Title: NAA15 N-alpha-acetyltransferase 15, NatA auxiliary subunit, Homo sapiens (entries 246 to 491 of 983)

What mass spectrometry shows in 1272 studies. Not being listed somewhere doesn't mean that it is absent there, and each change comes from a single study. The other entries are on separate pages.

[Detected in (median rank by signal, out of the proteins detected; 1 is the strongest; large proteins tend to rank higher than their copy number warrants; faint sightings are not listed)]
- MNT-1 cells | rank 790 of 5800 (2 studies, 460 to 1100)
- Caco-2 cells | rank 760 of 5200 (5 studies, 600 to 1800)
- HUVEC | rank 830 of 6300 (6 studies, 470 to 2200)
- AGS cells | rank 770 of 5300 (3 studies, 700 to 850)
- KM12SM cells | rank 860 of 6700 (1 study)
- WM-266-4 cells | rank 520 of 2500 (1 study)
- PSN1 cells | rank 1000 of 8900 (1 study)
- LP-1 cells | rank 960 of 8100 (1 study)
- LX-2 cells | rank 910 of 7300 (2 studies, 620 to 1200)
- organotypic epidermis | rank 870 of 6700 (1 study)
- liver sinusoidal endothelial cells | rank 880 of 6800 (1 study)
- MCF10A cells | rank 720 of 4500 (10 studies, middle half 560 to 980)
- HK-2 cells (Homo sapiens with Severe acute respiratory syndrome coronavirus 2) | rank 700 of 4300 (1 study)
- dermal microvascular endothelial cells | rank 880 of 6700 (2 studies, 380 to 1400)
- WM239A cells | rank 910 of 7200 (1 study)
- A431/CCKBR cells | rank 640 of 3500 (1 study)
- limbal epithelial stem cells | rank 690 of 4100 (1 study)
- MelJuSo cells | rank 770 of 5000 (2 studies, 550 to 990)
- cortical organoids | rank 750 of 4900 (4 studies, 610 to 1100)
- U-87 MG cells | rank 780 of 5200 (4 studies, 440 to 1000)
- PC-3 cells | rank 820 of 5800 (10 studies, middle half 630 to 1200)
- colon organoids | rank 800 of 5400 (2 studies, 750 to 850)
- CD34+ hematopoietic stem/progenitor cells | rank 910 of 7000 (1 study)
- endothelial colony forming cells | rank 990 of 8300 (1 study)
- HT-1080 cells | rank 770 of 5000 (5 studies, 190 to 1300)
- HMy2.C1R cells | rank 960 of 7700 (1 study)
- H4 neuroglioma cells | rank 640 of 3500 (1 study)
- retinal pigment epithelium | rank 920 of 7100 (1 study)
- LNCaP cells | rank 850 of 6000 (7 studies, 490 to 1900)
- mesangial cells | rank 910 of 6800 (1 study)
- SUIT-2.028 cells | rank 460 of 1700 (1 study)
- PeTa cells | rank 660 of 3700 (1 study)
- HUVEC-CS cells | rank 850 of 5900 (1 study)
- NBL-S cells | rank 690 of 3900 (1 study)
- mesenchymal stem cells | rank 880 of 6300 (3 studies, 760 to 1000)
- hESC-derived organoids | rank 940 of 7200 (1 study)
- TIG-3 cells | rank 910 of 6700 (1 study)
- SK-MEL-2 cells | rank 900 of 6600 (1 study)
- coronary artery smooth muscle cells | rank 710 of 4000 (1 study)
- UPMM2 cells | rank 610 of 3000 (1 study)
- PC-3 and PC-3M cells | rank 580 of 2600 (1 study)
- MV4-11 cells | rank 900 of 6300 (6 studies, 490 to 1500)
- DU145 cells | rank 890 of 6200 (2 studies, 650 to 1100)
- NIH:OVCAR-3 cells | rank 790 of 4900 (1 study)
- K029A cells | rank 920 of 6600 (1 study)
- iPSC-derived cortical neurons | rank 840 of 5500 (2 studies, 810 to 870)
- SW48 cells | rank 660 of 3400 (1 study)
- RPTEC/TERT1 cells | rank 720 of 4000 (1 study)
- RMG-1 cells | rank 570 of 2500 (1 study)
- NLF cells | rank 680 of 3600 (1 study)
- brain microvascular endothelial cells | rank 800 of 4900 (5 studies, 700 to 1700)
- peripheral blood mononuclear cells | rank 900 of 6100 (4 studies, 450 to 2400)
- THP-1 cells | rank 770 of 4400 (18 studies, middle half 620 to 890)
- HPDE cells | rank 580 of 2500 (1 study)
- NCI-H838 cells | rank 650 of 3100 (1 study)
- AML cells | rank 890 of 5800 (4 studies, 240 to 3300)
- ChiPS4 cells | rank 720 of 3900 (1 study)
- Huh7 cells (Homo sapiens with Severe acute respiratory syndrome coronavirus 2) | rank 900 of 5900 (2 studies, 680 to 1100)
- OPM-2 cells | rank 1100 of 8100 (1 study)
- ARPE-19 cells | rank 960 of 6600 (2 studies, 670 to 1200)
- KARPAS-45 cells | rank 690 of 3400 (1 study)
- 3D bone model | rank 690 of 3300 (1 study)
- proximal tubular epithelial cells | rank 960 of 6400 (1 study)
- H1299 cells | rank 1000 of 7300 (3 studies, 830 to 1400)
- 2102Ep cells | rank 680 of 3200 (1 study)
- HSB-2 cells | rank 700 of 3300 (1 study)
- Panc 10.05 cells | rank 900 of 5500 (1 study)
- SK-MEL-147 cells | rank 1100 of 8000 (1 study)
- MIA PaCa-2 cells | rank 880 of 5200 (11 studies, middle half 530 to 1000)
- LN-229 cells | rank 540 of 2000 (2 studies, 490 to 590)
- breast cell lines | rank 590 of 2300 (1 study)
- bronchial epithelial cells (Homo sapiens with Severe acute respiratory syndrome-related coronavirus) | rank 900 of 5400 (1 study)
- SCC61 cells | rank 700 of 3300 (1 study)
- OE33 cells | rank 830 of 4600 (2 studies, 640 to 1000)
- LOUCY cells | rank 740 of 3600 (1 study)
- A549 cells (Homo sapiens with Severe acute respiratory syndrome coronavirus 2) | rank 790 of 4100 (4 studies, 430 to 930)
- Patu-T cells | rank 650 of 2800 (1 study)
- differentiated neural progenitor cells | rank 950 of 5900 (1 study)
- neural stem cells | rank 1100 of 8400 (2 studies, 860 to 1400)
- bronchial epithelial cells (Homo sapiens with Severe acute respiratory syndrome coronavirus 2) | rank 910 of 5400 (1 study)
- Huh7 cells | rank 1100 of 7200 (11 studies, middle half 700 to 1300)
- BLM cells | rank 1100 of 7700 (1 study)
- SUIT-2 cells | rank 630 of 2500 (1 study)
- MM.1S cells | rank 950 of 5600 (8 studies, middle half 510 to 980)
- T cells | rank 790 of 3900 (6 studies, 360 to 2000)
- Ishikawa cells | rank 930 of 5400 (2 studies, 500 to 1400)
- ALL-SIL cells | rank 730 of 3300 (1 study)
- C-28/I2 cells | rank 780 of 3800 (1 study)
- SQ20B cells | rank 720 of 3200 (1 study)
- meibomian gland carcinoma cells | rank 780 of 3800 (1 study)
- HPAC cells | rank 830 of 4300 (2 studies, 710 to 960)
- CD4+CCR6+ T cells | rank 900 of 5000 (1 study)
- epithelial cells | rank 680 of 2900 (1 study)
- Calu-3 cells (Homo sapiens with Severe acute respiratory syndrome coronavirus 2) | rank 1100 of 7400 (4 studies, 360 to 1800)
- Capan-2 cells | rank 780 of 3700 (2 studies, 720 to 830)
- T-REx-293 cells | rank 1100 of 7100 (2 studies, 500 to 1700)
- umbilical vein endothelial cells | rank 940 of 5400 (5 studies, 590 to 1600)
- patient-derived tumoroids | rank 1100 of 6600 (1 study)
- nasal mucosa | rank 820 of 4000 (1 study)
- enteroids | rank 1000 of 6300 (1 study)
- H226 cells | rank 730 of 3100 (1 study)
- colon cancer cells | rank 1000 of 6100 (1 study)
- B cells | rank 910 of 4900 (2 studies, 360 to 1500)
- SK-HEP-1 cells | rank 790 of 3600 (1 study)
- SGBS preadipocytes | rank 670 of 2600 (1 study)
- SW620 cells | rank 1100 of 6700 (4 studies, 560 to 1400)
- A375R cells | rank 980 of 5600 (1 study)
- SW1463 cells | rank 1200 of 8600 (1 study)
- SU.86.86 cells | rank 1200 of 7900 (1 study)
- OCI cells | rank 710 of 2900 (1 study)
- MCF7 cells | rank 900 of 4600 (33 studies, middle half 520 to 1200)
- RD cells | rank 1200 of 7700 (2 studies, 820 to 1500)
- TT cells | rank 1200 of 8100 (1 study)
- pancreatic duct-like organoids | rank 960 of 5200 (2 studies, 680 to 1200)
- VCaP cells | rank 1100 of 6300 (2 studies, 720 to 1400)
- U2OS cells | rank 980 of 5400 (17 studies, middle half 590 to 1200)
- THP-1 cells (Homo sapiens with Mycobacterium marinum) | rank 740 of 3100 (1 study)
- activated CD4+ T cells | rank 780 of 3400 (1 study)
- SiHa cells (Homo sapiens with Human papillomavirus type 16) | rank 840 of 3900 (1 study)
- JHOC-5 cells | rank 1100 of 6900 (2 studies, 1000 to 1200)
- NCI-H1975 cells | rank 1000 of 5500 (2 studies, 790 to 1200)
- naive T cells | rank 1000 of 5400 (1 study)
- 22Rv1 cells | rank 970 of 5100 (9 studies, middle half 940 to 1200)
- NB1 cells | rank 1200 of 8300 (2 studies, 600 to 1900)
- SK-BR-3 cells | rank 1000 of 5600 (3 studies, 450 to 1900)
- H4 cells | rank 980 of 5100 (1 study)
- C-33 A cells | rank 510 of 1400 (1 study)
- ES-2 cells | rank 960 of 4800 (1 study)
- tumor | rank 1100 of 6200 (1 study)
- BE(2)-C cells | rank 1000 of 5400 (2 studies, 920 to 1100)
- imBMEP-A cells | rank 820 of 3500 (1 study)
- colon goblet cells | rank 1100 of 6800 (1 study)
- CHME3 cells | rank 860 of 3800 (1 study)
- LS174T cells | rank 960 of 4700 (2 studies, 840 to 1100)
- NCH82 cells | rank 710 of 2600 (1 study)
- prostate cancer cells | rank 1300 of 8400 (2 studies, 960 to 1600)
- neural progenitor cells | rank 1100 of 6500 (4 studies, 920 to 1700)
- NB4 cells | rank 990 of 4900 (2 studies, 580 to 1400)
- bone marrow mesenchymal stromal cells | rank 1100 of 5800 (1 study)
- valve interstitial cells | rank 1200 of 7600 (1 study)
- U251 cells | rank 1100 of 5400 (3 studies, 1000 to 2000)
- EA.hy926 cells | rank 1300 of 7900 (2 studies, 870 to 1700)
- BT-20 cells | rank 1100 of 6000 (2 studies, 700 to 1500)
- DLD-1 cells | rank 930 of 4200 (8 studies, middle half 740 to 1200)
- JSQ-3 cells | rank 820 of 3300 (1 study)
- MKN cells | rank 680 of 2200 (1 study)
- pancreatic islets | rank 1100 of 5800 (2 studies, 610 to 1600)
- MKN45 cells | rank 720 of 2400 (1 study)
- hematopoietic stem cells | rank 860 of 3500 (1 study)
- HaCaT cells | rank 1000 of 4900 (6 studies, 150 to 1900)
- triple-negative breast cancer cells | rank 700 of 2300 (1 study)
- trophectoderm stem cells | rank 810 of 3000 (1 study)
- MEG-01 cells | rank 1300 of 7300 (2 studies, 1200 to 1400)
- CD34+ bone marrow cells | rank 950 of 4100 (1 study)
- KYSE-270 cells | rank 1400 of 8300 (1 study)
- keratinocytes | rank 940 of 4000 (5 studies, 390 to 1200)
- glioblastoma cells | rank 1200 of 6400 (5 studies, 330 to 2600)
- SW480 and SW620 cells | rank 910 of 3700 (1 study)
- COR-L24 cells | rank 1400 of 8500 (1 study)
- cholangiocytes | rank 1300 of 7500 (1 study)
- induced regulatory T cells | rank 900 of 3500 (1 study)
- HFF-1 cells (Homo sapiens with Human betaherpesvirus 5) | rank 1100 of 5100 (1 study)
- transplanted colon organoids | rank 1000 of 4700 (1 study)
- induced neurons | rank 1200 of 5900 (5 studies, 800 to 1500)
- A549-ACE2 cells (Homo sapiens with Severe acute respiratory syndrome-related coronavirus) | rank 1200 of 5700 (1 study)
- RPE1 cells | rank 840 of 3000 (5 studies, 410 to 1500)
- low-grade serous ovarian carcinoma cell lines | rank 1100 of 5500 (1 study)
- KM12 cells | rank 1100 of 5500 (2 studies, 220 to 2100)
- intestinal epithelial cell monolayers | rank 1100 of 5500 (1 study)
- EGI-1 cells | rank 1200 of 5800 (1 study)
- internal thoracic artery endothelial cells | rank 860 of 3000 (1 study)
- Hs68 cells | rank 530 of 1200 (1 study)
- skin organoid epidermis | rank 1300 of 7100 (1 study)
- cerebral organoids | rank 1300 of 6500 (6 studies, 640 to 2900)
- dental pulp stem cells | rank 1000 of 4400 (1 study)
- A431 cells | rank 1200 of 6200 (4 studies, 840 to 1600)
- bone marrow stromal stem cells | rank 960 of 3700 (1 study)
- HFF-1 cells | rank 1100 of 4700 (4 studies, 1000 to 1700)
- CD8+ CAR-T cells | rank 1300 of 6400 (1 study)
- liver spheroids | rank 1200 of 5900 (1 study)
- pancreatic cancer cells | rank 1300 of 6300 (3 studies, 1200 to 2100)
- low-density neutrophils | rank 920 of 3200 (1 study)
- HPAF-II cells | rank 1000 of 3800 (2 studies, 830 to 1200)
- AMO-1 cells | rank 1000 of 3900 (2 studies, 590 to 1400)
- mammary xenograft tumor (Homo sapiens with Mus musculus) | rank 1500 of 8100 (1 study)
- iPSC-derived dopaminergic neurons | rank 1500 of 8800 (1 study)
- head and neck squamous cell carcinoma tumor | rank 1600 of 9200 (1 study)
- dermal fibroblasts | rank 1200 of 5700 (9 studies, middle half 1000 to 1400)
- synovial fibroblasts | rank 1300 of 6000 (1 study)
- acute myeloid leukemia cells | rank 1100 of 4300 (1 study)
- intermediate monocytes | rank 1100 of 4100 (1 study)
- iPSC-derived cardiomyocyte differentiation culture | rank 1100 of 4400 (1 study)
- memory T cells | rank 1200 of 5500 (1 study)
- monocyte-derived macrophages | rank 1200 of 5700 (7 studies, 990 to 4100)
- prostate tumor orthograft (Homo sapiens with Mus musculus) | rank 900 of 3000 (1 study)
- HepG2 cells | rank 1300 of 6000 (20 studies, middle half 830 to 1700)
- hepatic stellate cells | rank 1300 of 6400 (1 study)
- SK-MEL-28 cells | rank 1400 of 7000 (2 studies, 820 to 2000)
- SCaBER cells | rank 1200 of 5400 (1 study)
- OVCAR-3 cells | rank 1600 of 8700 (2 studies, 1400 to 1700)
- PANC-1 and stellate cell co-culture | rank 780 of 2200 (1 study)
- lentoid bodies | rank 1600 of 8700 (1 study)
- fibroblasts | rank 1300 of 5700 (6 studies, 270 to 2000)
- HepAD38 cells | rank 1100 of 4400 (1 study)
- HFE145 cells | rank 830 of 2400 (1 study)
- astrocytes (Homo sapiens with Severe acute respiratory syndrome coronavirus 2) | rank 1300 of 5600 (1 study)
- AsPC-1 cells | rank 1100 of 4000 (3 studies, 740 to 1300)
- T24 cells | rank 1100 of 4400 (4 studies, 300 to 1800)
- midbrain organoids | rank 1100 of 4400 (2 studies, 550 to 1700)
- WI-38 cells | rank 860 of 2500 (1 study)
- blood | rank 1000 of 3400 (1 study)
- aortic smooth muscle cells | rank 1200 of 5300 (1 study)
- exocrine pancreas | rank 1400 of 6700 (1 study)
- myoblasts | rank 890 of 2700 (2 studies, 720 to 1100)
- myoblasts (Homo sapiens with Zika virus) | rank 990 of 3300 (1 study)
- LPS141 cells | rank 1400 of 6600 (1 study)
- VM-Cub-1 cells | rank 850 of 2400 (1 study)
- ovarian tumor | rank 1500 of 7300 (3 studies, 1400 to 1700)
- SK-OV-3 cells | rank 1200 of 4400 (4 studies, 570 to 1800)
- Caki-1 cells | rank 830 of 2200 (1 study)
- HSMM-C3 cells | rank 1100 of 4100 (1 study)
- HCC1937 cells | rank 1100 of 4100 (1 study)
- KM12C cells | rank 1500 of 6800 (1 study)
- Huh7 xenograft tumor (Homo sapiens with Mus musculus) | rank 1200 of 4400 (1 study)
- RCC4 cells | rank 1400 of 6300 (1 study)
- hippocampal graft (Homo sapiens with Mus musculus) | rank 1600 of 7600 (1 study)
- MDA-MB-436 cells | rank 730 of 1600 (1 study)
- gingival fibroblasts (Homo sapiens with Human alphaherpesvirus 1) | rank 1300 of 5200 (1 study)
- CD4+ CAR-T cells | rank 1300 of 5100 (1 study)
- H460 cells | rank 1200 of 4800 (2 studies, 570 to 1900)
- MCF7-TR cells | rank 1000 of 3100 (1 study)
- foreskin fibroblasts | rank 990 of 3000 (3 studies, 390 to 1200)
- heart left ventricle | rank 1500 of 6800 (2 studies, 880 to 2100)
- lung tumor | rank 1300 of 4700 (5 studies, 1200 to 2100)
- heart | rank 1200 of 4300 (2 studies, 930 to 1500)
- Calu-3 cells | rank 1600 of 7400 (2 studies, 1400 to 1800)
- chronic lymphocytic leukemia cells | rank 1100 of 3800 (3 studies, 890 to 1800)
- ovarian carcinoma | rank 1200 of 4400 (1 study)
- skin fibroblasts | rank 1200 of 4100 (9 studies, middle half 920 to 1300)
- embryo | rank 640 of 1200 (1 study)
- NCI-H660 cells | rank 1800 of 9500 (1 study)
- right atrium | rank 1300 of 5200 (2 studies, 930 to 1800)
- SK-MEL-239 cells | rank 1300 of 4700 (1 study)
- OMM2.3 cells | rank 1100 of 3300 (1 study)
- ABC-1 cells | rank 1100 of 3300 (1 study)
- MD55A3 cells | rank 1600 of 7700 (1 study)